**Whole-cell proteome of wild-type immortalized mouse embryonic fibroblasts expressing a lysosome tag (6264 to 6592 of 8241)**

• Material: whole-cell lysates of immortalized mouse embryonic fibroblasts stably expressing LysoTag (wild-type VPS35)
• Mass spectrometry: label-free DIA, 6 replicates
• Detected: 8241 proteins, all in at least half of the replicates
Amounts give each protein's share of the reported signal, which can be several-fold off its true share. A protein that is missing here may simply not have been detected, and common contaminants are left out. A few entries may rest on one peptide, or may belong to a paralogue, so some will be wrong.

| gene name | share (ppm) | detected in |
| --- | --- | --- |
| Rnf41 | 5.7 | 6/6 |
| Ckap2l | 5.7 | 6/6 |
| Eapp | 5.7 | 6/6 |
| Stambpl1 | 5.7 | 6/6 |
| Sash1 | 5.7 | 6/6 |
| Zkscan3 | 5.7 | 6/6 |
| Srebf2 | 5.7 | 6/6 |
| Bnc2 | 5.7 | 6/6 |
| Ankrd10 | 5.7 | 6/6 |
| Mtmr12 | 5.7 | 6/6 |
| Sestd1 | 5.7 | 6/6 |
| Efcab14 | 5.7 | 6/6 |
| Cpeb4/Cpeb2 | 5.6 | 6/6 |
| Sgo2a | 5.6 | 6/6 |
| Stard7 | 5.6 | 6/6 |
| Cdt1 | 5.6 | 6/6 |
| Ndufv3 | 5.6 | 6/6 |
| Wwp2 | 5.6 | 6/6 |
| Trim46 | 5.6 | 6/6 |
| Gtpbp6 | 5.6 | 6/6 |
| Cuedc1 | 5.6 | 6/6 |
| Mgat4b | 5.6 | 6/6 |
| Pacs2/Pacs1 | 5.6 | 6/6 |
| Zbtb11 | 5.6 | 6/6 |
| Ccser2 | 5.6 | 6/6 |
| Crtc2 | 5.6 | 6/6 |
| Hoxa13 | 5.6 | 6/6 |
| Tgif1 | 5.6 | 6/6 |
| Lrrk1 | 5.6 | 6/6 |
| Gdap2 | 5.6 | 6/6 |
| Pdrg1 | 5.6 | 6/6 |
| Tomm40l | 5.6 | 6/6 |
| Zgpat | 5.6 | 6/6 |
| Ccnb2 | 5.6 | 6/6 |
| Kdm5a | 5.6 | 6/6 |
| Ncoa6 | 5.6 | 6/6 |
| Klhdc8a | 5.6 | 6/6 |
| Tada3 | 5.6 | 6/6 |
| Pex1 | 5.6 | 6/6 |
| Katnal1/Katna1 | 5.6 | 6/6 |
| Tmem177 | 5.6 | 6/6 |
| Blzf1 | 5.6 | 6/6 |
| Uimc1 | 5.6 | 6/6 |
| Tiam2 | 5.6 | 6/6 |
| Kdm1b | 5.6 | 6/6 |
| Akr1c6 | 5.5 | 6/6 |
| Tspan7 | 5.5 | 6/6 |
| Sass6 | 5.5 | 6/6 |
| Itga8 | 5.5 | 6/6 |
| Ska3 | 5.5 | 6/6 |
| Pimreg | 5.5 | 6/6 |
| Appbp2 | 5.5 | 6/6 |
| Sav1 | 5.5 | 6/6 |
| Lhfpl6 | 5.5 | 6/6 |
| Cmtm6 | 5.5 | 6/6 |
| Mknk1 | 5.5 | 6/6 |
| Pias2 | 5.5 | 6/6 |
| Hjurp | 5.5 | 6/6 |
| Naa38 | 5.5 | 6/6 |
| Dzip3 | 5.5 | 6/6 |
| Acad11 | 5.5 | 6/6 |
| Rfx5 | 5.5 | 6/6 |
| Cep76 | 5.5 | 6/6 |
| Wdtc1 | 5.5 | 6/6 |
| Stx16 | 5.5 | 6/6 |
| Coro7 | 5.5 | 6/6 |
| Ahr | 5.5 | 6/6 |
| Elmo1 | 5.5 | 4/6 |
| Caap1 | 5.5 | 6/6 |
| Mtf2 | 5.5 | 6/6 |
| Znf787 | 5.5 | 6/6 |
| Hyal2 | 5.5 | 6/6 |
| Samd4b | 5.5 | 6/6 |
| Pikfyve | 5.4 | 6/6 |
| Cir1 | 5.4 | 6/6 |
| Tfb2m | 5.4 | 6/6 |
| Josd1 | 5.4 | 6/6 |
| Polr3e | 5.4 | 6/6 |
| Cryl1 | 5.4 | 6/6 |
| Prpf40b/Prpf40a | 5.4 | 6/6 |
| Terf1 | 5.4 | 6/6 |
| Wipi1 | 5.4 | 6/6 |
| Fars2 | 5.4 | 6/6 |
| Gigyf1 | 5.4 | 6/6 |
| Suv39h2 | 5.4 | 6/6 |
| Dnajb5 | 5.4 | 6/6 |
| Nmnat3 | 5.4 | 6/6 |
| Cyth2 | 5.4 | 6/6 |
| Mrpl52 | 5.4 | 6/6 |
| Tbc1d20 | 5.4 | 6/6 |
| Plekhh3 | 5.4 | 6/6 |
| B4galt5 | 5.4 | 6/6 |
| Ccdc174 | 5.4 | 6/6 |
| Entpd5 | 5.4 | 6/6 |
| Irak4 | 5.4 | 6/6 |
| Espl1 | 5.4 | 6/6 |
| Sfmbt1 | 5.4 | 6/6 |
| Fgf2 | 5.4 | 6/6 |
| Cdr2 | 5.4 | 6/6 |
| Arl2bp | 5.4 | 5/6 |
| Gata6 | 5.4 | 6/6 |
| Cmc1 | 5.3 | 6/6 |
| Klhdc2 | 5.3 | 6/6 |
| Znrd2 | 5.3 | 6/6 |
| Tnn | 5.3 | 5/6 |
| Arap1 | 5.3 | 6/6 |
| Ngrn | 5.3 | 6/6 |
| Ube3d | 5.3 | 6/6 |
| Taf4b | 5.3 | 6/6 |
| St7l/St7 | 5.3 | 6/6 |
| Ankrd52 | 5.3 | 6/6 |
| Fam193a | 5.3 | 6/6 |
| Ankzf1 | 5.3 | 6/6 |
| Mfsd8 | 5.3 | 6/6 |
| Cenpq | 5.3 | 6/6 |
| Tdp2 | 5.3 | 6/6 |
| Edil3 | 5.3 | 6/6 |
| Arhgap28 | 5.3 | 6/6 |
| Med11 | 5.3 | 6/6 |
| Arhgap42 | 5.3 | 6/6 |
| Plekhb2 | 5.3 | 6/6 |
| Q91WE4 | 5.3 | 6/6 |
| Mterf4 | 5.3 | 6/6 |
| Zfand2b | 5.3 | 6/6 |
| Nudt8 | 5.3 | 6/6 |
| Adamts5 | 5.3 | 6/6 |
| Ube2q1 | 5.3 | 6/6 |
| Ttc7b | 5.3 | 6/6 |
| Tor4a | 5.3 | 6/6 |
| Ranbp17 | 5.3 | 6/6 |
| Med31 | 5.3 | 6/6 |
| Dnajc16 | 5.3 | 6/6 |
| Atrnl1 | 5.3 | 6/6 |
| Suco | 5.3 | 6/6 |
| Matn2 | 5.3 | 6/6 |
| Wdr59 | 5.3 | 6/6 |
| Arl5a | 5.3 | 6/6 |
| Zdhhc6 | 5.3 | 6/6 |
| Eef2k | 5.2 | 6/6 |
| Kat8 | 5.2 | 6/6 |
| Trim30a | 5.2 | 6/6 |
| Arid4b | 5.2 | 6/6 |
| Nubpl | 5.2 | 6/6 |
| Homer1 | 5.2 | 6/6 |
| Dtx3 | 5.2 | 6/6 |
| Rmnd5a | 5.2 | 6/6 |
| Sclt1 | 5.2 | 6/6 |
| Csnk1g2 | 5.2 | 6/6 |
| Pde4a/Pde4d | 5.2 | 6/6 |
| Dtnbp1 | 5.2 | 6/6 |
| Aftph | 5.2 | 6/6 |
| Dop1a | 5.2 | 6/6 |
| Commd4 | 5.2 | 6/6 |
| Dpy19l3 | 5.2 | 6/6 |
| Synrg | 5.2 | 6/6 |
| Irf7 | 5.2 | 6/6 |
| Wdr54 | 5.2 | 6/6 |
| Usp38 | 5.2 | 6/6 |
| Msrb2 | 5.2 | 6/6 |
| Zfyve19 | 5.2 | 6/6 |
| Abi3 | 5.2 | 5/6 |
| Rrn3 | 5.2 | 6/6 |
| Klc4 | 5.1 | 6/6 |
| Hps5 | 5.1 | 6/6 |
| Ostm1 | 5.1 | 6/6 |
| Pi4k2b | 5.1 | 6/6 |
| Cnnm2 | 5.1 | 6/6 |
| Tmem67 | 5.1 | 6/6 |
| Csgalnact2 | 5.1 | 6/6 |
| Usp33 | 5.1 | 6/6 |
| Ttpal | 5.1 | 6/6 |
| Ccnd2 | 5.1 | 6/6 |
| Cenpi | 5.1 | 6/6 |
| Tmem242 | 5.1 | 6/6 |
| Pus7l | 5.1 | 6/6 |
| Fbrs | 5.1 | 6/6 |
| Cdc45 | 5.1 | 6/6 |
| Nopchap1 | 5.1 | 6/6 |
| Zdhhc8 | 5.1 | 6/6 |
| Zfp809 | 5.1 | 6/6 |
| Gpn1 | 5.1 | 6/6 |
| mt-Co3 | 5.1 | 6/6 |
| Cdk18/Cdk17 | 5.1 | 6/6 |
| Osbpl10 | 5.1 | 6/6 |
| Ggct | 5.1 | 6/6 |
| Ssbp3 | 5.1 | 6/6 |
| Emsy | 5.1 | 6/6 |
| Wdr53 | 5.1 | 6/6 |
| Usp1 | 5.1 | 6/6 |
| Gmnn | 5.1 | 6/6 |
| Oas2 | 5.1 | 6/6 |
| Katnb1 | 5.1 | 6/6 |
| Pcdh19 | 5.1 | 6/6 |
| Zfand1 | 5.1 | 6/6 |
| Atp8b2 | 5.1 | 6/6 |
| Plekhm2 | 5 | 6/6 |
| Phkb | 5 | 6/6 |
| Kat14 | 5 | 6/6 |
| Trim26 | 5 | 6/6 |
| Gse1 | 5 | 6/6 |
| Ano8 | 5 | 6/6 |
| Rftn1 | 5 | 6/6 |
| Cep41 | 5 | 6/6 |
| Fbxo42 | 5 | 6/6 |
| Ikzf5 | 5 | 6/6 |
| Dhx40 | 5 | 6/6 |
| Cmip | 5 | 6/6 |
| Senp6 | 5 | 6/6 |
| Pcgf1 | 5 | 6/6 |
| Ifi44 | 5 | 6/6 |
| Cuta | 5 | 4/6 |
| Gpr176 | 5 | 6/6 |
| Cenph | 5 | 6/6 |
| Aptx | 5 | 6/6 |
| Pnpo | 5 | 6/6 |
| Tmem260 | 5 | 6/6 |
| Prkag2 | 5 | 6/6 |
| Obi1 | 5 | 6/6 |
| Crlf2 | 5 | 6/6 |
| Chkb | 5 | 6/6 |
| Kansl1 | 5 | 6/6 |
| F8a1 | 5 | 6/6 |
| Dennd1a | 4.9 | 6/6 |
| Vipas39 | 4.9 | 6/6 |
| Plxna3 | 4.9 | 6/6 |
| Atf6b | 4.9 | 6/6 |
| Rab30 | 4.9 | 6/6 |
| Gda | 4.9 | 6/6 |
| Zscan26 | 4.9 | 6/6 |
| Trpc4ap | 4.9 | 6/6 |
| Cutc | 4.9 | 6/6 |
| Gask1b | 4.9 | 6/6 |
| Tmem63b | 4.9 | 6/6 |
| Itga11 | 4.9 | 6/6 |
| Ext1 | 4.9 | 6/6 |
| Drosha | 4.9 | 6/6 |
| Snx25 | 4.9 | 6/6 |
| Crim1 | 4.9 | 6/6 |
| Daglb | 4.9 | 6/6 |
| Mapkap1 | 4.9 | 6/6 |
| Scly | 4.9 | 6/6 |
| Ccm2 | 4.9 | 6/6 |
| Taf8 | 4.9 | 6/6 |
| Adnp2 | 4.9 | 6/6 |
| Fas | 4.9 | 6/6 |
| Dolk | 4.9 | 6/6 |
| Nsl1 | 4.9 | 6/6 |
| Ift122 | 4.9 | 6/6 |
| Ybey | 4.9 | 4/6 |
| Tbc1d22a | 4.9 | 6/6 |
| Fbxl6 | 4.9 | 6/6 |
| Eno2/Eno3 | 4.8 | 6/6 |
| Tsen2 | 4.8 | 6/6 |
| Mttp | 4.8 | 6/6 |
| Bcl7b | 4.8 | 6/6 |
| Mdfic | 4.8 | 6/6 |
| Atg2a | 4.8 | 6/6 |
| Gorab | 4.8 | 6/6 |
| Fbxo11 | 4.8 | 6/6 |
| Met | 4.8 | 6/6 |
| Tgfbr1 | 4.8 | 6/6 |
| Trpm7 | 4.8 | 6/6 |
| Ntpcr | 4.8 | 6/6 |
| Otud5 | 4.8 | 6/6 |
| St6galnac2 | 4.8 | 6/6 |
| Pik3r2/Pik3r1 | 4.8 | 6/6 |
| Chst12 | 4.8 | 6/6 |
| Rgp1 | 4.8 | 6/6 |
| Ccdc61 | 4.8 | 6/6 |
| Znf48 | 4.8 | 6/6 |
| Alkbh1 | 4.8 | 6/6 |
| St3gal5 | 4.8 | 6/6 |
| Usp42 | 4.8 | 6/6 |
| Pde5a | 4.8 | 6/6 |
| Brca1 | 4.8 | 6/6 |
| Ccnc | 4.8 | 6/6 |
| Wdr89 | 4.8 | 6/6 |
| Ubn1 | 4.8 | 6/6 |
| Ddx11 | 4.8 | 6/6 |
| Lrp5 | 4.7 | 6/6 |
| Ssc5d | 4.7 | 6/6 |
| Evc | 4.7 | 6/6 |
| Xylb | 4.7 | 6/6 |
| Rassf8 | 4.7 | 6/6 |
| Cbr3 | 4.7 | 6/6 |
| Rnf26 | 4.7 | 6/6 |
| Ino80c | 4.7 | 6/6 |
| Nptxr | 4.7 | 6/6 |
| Usp40 | 4.7 | 6/6 |
| Arg1 | 4.7 | 6/6 |
| Znf740 | 4.7 | 6/6 |
| Zfp57 | 4.7 | 6/6 |
| Ap5z1 | 4.7 | 6/6 |
| Plcb1 | 4.7 | 6/6 |
| Wdr35 | 4.7 | 6/6 |
| Sh3d19 | 4.7 | 6/6 |
| Olfml3 | 4.6 | 6/6 |
| Vezt | 4.6 | 6/6 |
| Flt4 | 4.6 | 6/6 |
| Crocc | 4.6 | 6/6 |
| Nudt7 | 4.6 | 6/6 |
| Gcfc2 | 4.6 | 6/6 |
| Mb21d2 | 4.6 | 6/6 |
| Rflnb | 4.6 | 6/6 |
| Lgalsl | 4.6 | 6/6 |
| Lama4 | 4.6 | 6/6 |
| Sirt1 | 4.6 | 6/6 |
| Aff1 | 4.6 | 6/6 |
| Calhm2 | 4.6 | 6/6 |
| Dcaf6 | 4.6 | 6/6 |
| Afg1l | 4.6 | 6/6 |
| Itfg2 | 4.6 | 6/6 |
| Tmem62 | 4.6 | 6/6 |
| Cdca3 | 4.6 | 6/6 |
| Arrb1 | 4.6 | 6/6 |
| Rmnd5b | 4.6 | 6/6 |
| Zmat5 | 4.6 | 6/6 |
| Tspan14 | 4.6 | 6/6 |
| Bmper | 4.6 | 6/6 |
| Grpel2 | 4.6 | 6/6 |
| Arhgef5 | 4.6 | 6/6 |
| Tppp | 4.6 | 6/6 |
| Fam20a | 4.6 | 6/6 |
| Ptpn13 | 4.6 | 6/6 |
| Fv1 | 4.6 | 6/6 |
| Rab3ip | 4.6 | 6/6 |
| Rad9a | 4.6 | 6/6 |
| F2r | 4.6 | 6/6 |
| Stard5 | 4.6 | 6/6 |